# Cers5 Ceramide synthase 5 in Mus musculus

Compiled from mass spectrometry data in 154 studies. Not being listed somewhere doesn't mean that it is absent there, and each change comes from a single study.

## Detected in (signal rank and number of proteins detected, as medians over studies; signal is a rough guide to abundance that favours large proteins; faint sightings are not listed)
Neuro-2a cells | no. 1300 of 7200 (2 studies, 1000 to 1700)
MIN6 cells | no. 1700 of 8300 (1 study)
podocytes | no. 1700 of 7400 (1 study)
NSC-34 cells | no. 1700 of 6300 (1 study)
GT1-7 cells | no. 1400 of 3700 (1 study)
cancer-associated fibroblasts | no. 1700 of 5500 (1 study)
Pfa1 embryonic fibroblasts | no. 1200 of 2800 (1 study)
pancreatic cancer cells | no. 2000 of 7100 (1 study)
C2C12 cells | no. 2000 of 7200 (1 study)
lymph node fibroblastic reticular cells | no. 1300 of 2800 (1 study)
spinal cord neural stem cells | no. 1900 of 5400 (1 study)
intestinal epithelial cells | no. 2300 of 7300 (1 study)
N9 microglia | no. 2100 of 6300 (1 study)
Pfa1 cells | no. 1700 of 4100 (1 study)
embryonic fibroblasts | no. 2400 of 6500 (17 studies, middle half 1600 to 2600)
tenocytes | no. 2300 of 6200 (1 study)
Hepa 1-6 cells | no. 2600 of 7800 (1 study)
MEF cells | no. 2100 of 5100 (1 study)
J774A.1 cells | no. 2300 of 5900 (1 study)
ovary | no. 2800 of 7900 (1 study)
spinal cord stem cell cultures | no. 2800 of 7700 (1 study)
NIH-3T3 cells | no. 2500 of 5800 (4 studies, 1900 to 3300)
bEnd.3 cells | no. 2400 of 5300 (2 studies, 2200 to 2600)
IMG microglial cells | no. 2900 of 7700 (2 studies, 2000 to 3800)
CD8+ T cells | no. 2700 of 6900 (8 studies, middle half 2500 to 4500)
bone marrow-derived dendritic cells | no. 1900 of 3200 (1 study)
gonadal white adipocytes | no. 2900 of 7600 (1 study)
T cells | no. 2500 of 5700 (2 studies, 2400 to 2700)
Y1 cells | no. 2000 of 3400 (1 study)
lymph node T cells | no. 2900 of 7000 (1 study)
B16 cells | no. 2600 of 5600 (1 study)
hematopoietic progenitor cells | no. 2800 of 6600 (1 study)
Hoxb8-derived neutrophils | no. 2200 of 3900 (1 study)
late 2-cell embryo | no. 2600 of 5200 (2 studies, 2400 to 2700)
lung | no. 3300 of 8400 (3 studies, 2100 to 4900)
testis | no. 3500 of 9600 (2 studies, 2100 to 4900)
CLU177 cells | no. 2300 of 4100 (1 study)
B16-F10 cells | no. 3100 of 7400 (1 study)
spinal cord macrophages | no. 3400 of 8400 (1 study)
BMA3.1A7 cells | no. 2800 of 5500 (1 study)
LLC cells | no. 2800 of 5500 (1 study)
bone marrow inflammatory monocytes | no. 3100 of 6700 (1 study)
BV-2 cells | no. 3000 of 6200 (3 studies, 2900 to 3500)
osteoclasts | no. 2300 of 3400 (1 study)
cortical astrocytes | no. 3200 of 6500 (1 study)
γδT17 cells | no. 3100 of 6100 (1 study)
MutuDC cells | no. 3200 of 6400 (1 study)
mIMCD-3 cells | no. 2700 of 4700 (1 study)
Hoxb8-derived macrophages | no. 2900 of 5100 (2 studies, 2800 to 3000)
thoracic aorta | no. 3600 of 7900 (1 study)
late 1-cell embryo | no. 2900 of 5200 (2 studies, 2900 to 3000)
lung fibroblasts | no. 3400 of 7100 (1 study)
glomerulus | no. 3200 of 6100 (3 studies, 1000 to 4900)
CD4+ T cells | no. 3400 of 6700 (4 studies, 2600 to 3900)
Th2 cells | no. 3500 of 7200 (2 studies, 2700 to 4300)
glomeruli | no. 4100 of 9700 (1 study)
pancreatic cancer organoids | no. 3000 of 5100 (1 study)
colon epithelium (Mus musculus with Citrobacter rodentium) | no. 3300 of 6300 (1 study)
immortalized bone marrow-derived macrophages | no. 3200 of 5700 (2 studies, 2500 to 3800)
Hoxb8 progenitor cells | no. 2900 of 4800 (1 study)
small intestine | no. 3500 of 6900 (1 study)
embryonic stem cells | no. 3500 of 6800 (7 studies, 2800 to 5500)
fibroblasts | no. 3500 of 6400 (2 studies, 3100 to 3800)
activated splenocytes | no. 3100 of 5000 (1 study)
iKras PDAC cells | no. 3100 of 5100 (1 study)
MII oocytes | no. 3200 of 5200 (2 studies, 2900 to 3400)
preosteoclasts | no. 3300 of 5600 (1 study)
cytotoxic T cells | no. 3600 of 6700 (4 studies, 2600 to 4100)
bone marrow-derived macrophages | no. 3500 of 6300 (6 studies, 3100 to 4300)
colon epithelial cells | no. 3700 of 6800 (3 studies, 3200 to 5200)
primary myoblasts | no. 3200 of 5000 (2 studies, 2600 to 3900)
muscle stem cells | no. 3800 of 6900 (1 study)
epididymal white adipose tissue | no. 3800 of 6700 (2 studies, 3400 to 4200)
spermatogonia | no. 3200 of 4600 (1 study)
skin fibroblasts | no. 3400 of 5400 (1 study)
ML-1 cells | no. 3900 of 7000 (1 study)
paw skin | no. 4000 of 6900 (2 studies, 3900 to 4100)
RAW264.7 cells | no. 3900 of 6200 (1 study)
E0771 cells | no. 3900 of 6000 (1 study)
cultured microglia | no. 4200 of 7000 (1 study)
hepatoma cells | no. 4700 of 8600 (1 study)
microglia | no. 4800 of 8500 (2 studies, 4300 to 5200)
kidney glomerulus | no. 4900 of 8800 (1 study)
subcutaneous adipose tissue | no. 5200 of 8700 (1 study)
anterior presomitic mesoderm | no. 4800 of 7500 (1 study)
colon | no. 5400 of 9400 (2 studies, 4200 to 6700)
posterior presomitic mesoderm | no. 4800 of 7400 (1 study)
kidney | no. 5600 of 9400 (2 studies, 5500 to 5700)
visceral adipose tissue | no. 5400 of 8700 (1 study)
somites | no. 5000 of 7500 (1 study)
activated B cells | no. 5300 of 7800 (2 studies, 4600 to 5900)
blood progenitor cells | no. 5700 of 8300 (1 study)
spleen | no. 5800 of 8300 (1 study)

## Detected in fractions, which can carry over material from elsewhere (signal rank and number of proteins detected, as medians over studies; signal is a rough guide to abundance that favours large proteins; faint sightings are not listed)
brain microvessels, microvascular fragments | no. 1400 of 9100 (1 study)
J774 macrophages, light membranes | no. 900 of 3100 (1 study)
bone marrow, membranes | no. 1700 of 8500 (1 study)
C2C12 cells, cytoplasm | no. 2000 of 6900 (1 study)

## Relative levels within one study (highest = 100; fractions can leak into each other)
BV-2 cells 100, cultured microglia 36, microglia 7
fractions of 4T1 cells: motile vesicles 100, blebbisomes 65, 2800 g pellet 52, large extracellular vesicles 22, down to small extracellular vesicles 7

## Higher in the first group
LPS and IL-4 (24 h) vs naive [CD19+ B cells sorted from lymph nodes of adult C57BL/6 mice]: 3.6× (n=3)
anti-CD40 + IL-4 (40 h) vs naive [B cells purified from lymph nodes of adult C57BL/6 mice]: 6.4× (n=3)
anti-IgM (40 h) vs naive [B cells purified from lymph nodes of adult C57BL/6 mice]: 3.8× (n=3)
anti-IgM + anti-CD40 (40 h) vs naive [B cells purified from lymph nodes of adult C57BL/6 mice]: 3.7× (n=3)
anti-IgM + anti-CD40 + IL-4 (40 h) vs naive [B cells purified from lymph nodes of adult C57BL/6 mice]: 7.1× (n=3)
anti-IgM + IL-4 (40 h) vs naive [B cells purified from lymph nodes of adult C57BL/6 mice]: 6.7× (n=3)
CD3/CD28 activation for 48 h vs non-stimulated, empty vector [primary CD4+ T cells from mice transduced with an empty vector]: 1.7× (n=4)
CD3/CD28 stimulation for 48 h vs not stimulated, Foxk1 knockout [CD8+ T cells from wild-type mice]: 2.1× (n=4)
CYLD-deficient vs wild-type, day 4 of reprogramming [mouse embryonic fibroblasts and early iPSC colonies during reprogramming with Yamanaka factors]: 1.5× (n=3)
72 h vs 0 h [mouse embryonic stem cell-derived gastruloids]: 1.5× (n=3)
day 4 neutrophils vs day 0 progenitors, control cells [neutrophils differentiated from mouse Hoxb8 cells for 4 days vs mouse Hoxb8 cell-derived progenitors, before differentiation]: 1.7× (n=3)
osmotic stress (sucrose 450 mosm/L, 24 h) vs control medium, both Bpgm knockdown [mouse embryonic fibroblast (MEF) cells]: 1.5× (n=5)
cerulein-induced acute pancreatitis vs sham [pancreas of mice]: quantified only in AP (n=6)
Pkp2 conditional knockout vs control [right ventricle of mice]: 1.5× (n=5)

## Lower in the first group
rapamycin vs no rapamycin, both with anti-IgM + anti-CD40 + IL-4 [primary B cells from mouse lymph nodes, activated in culture]: 1.8× (n=3)
Igf2 GGCT motif deletion vs wild type [C2C12 mouse myoblast cell lysates]: 1.5×
catalytic-mutant LSD1 (A540E/K662A) rescue vs Lsd1 knockout [mouse CCE embryonic stem cells]: 1.4× (n=4)
120 h vs 0 h [mouse embryonic stem cell-derived gastruloids]: 1.8× (n=3)
Slc33a1 knockout with empty vector vs Slc33a1 cDNA add-back [Slc33a1 knockout KPK mouse lung cancer cells]: 1.7× (n=3)
Ndufs4 knockout vs non-targeting control [allograft tumors of mouse melanoma cells grown in C57BL/6 mice]: 1.5× (n=4)

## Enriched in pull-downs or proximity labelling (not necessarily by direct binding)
hydroxylamine-treated vs no-hydroxylamine control, untreated cells [acyl-biotin exchange pull-downs from immortalized mouse bone marrow-derived macrophages]: quantified only in untreated HA+ (n=3)
hydroxylamine-treated vs no-hydroxylamine control, LPS-stimulated cells [acyl-biotin exchange pull-downs from immortalized mouse bone marrow-derived macrophages]: quantified only in LPS HA+ (n=3)

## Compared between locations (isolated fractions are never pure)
MoVes vs small EVs [extracellular vesicles from mouse 4T1 breast cancer cells]: 13× higher (n=3)
MoVes vs large EVs [extracellular vesicles from mouse 4T1 breast cancer cells]: 3.9× higher (n=3)

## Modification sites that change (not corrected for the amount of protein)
S407 phosphorylation (Q9D6K9): JAK2 V617F vs wild-type JAK2, both untreated [mouse Ba/F3 pro-B cells expressing JAK2]: 2× lower (n=4)
S81 phosphorylation (Q9D6K9): HBSS starvation (1 h) vs fed DMEM, in ULK1-re-expressing cells [ULK1/ULK2 double knockout mouse embryonic fibroblasts]: 1.9× higher (n=5)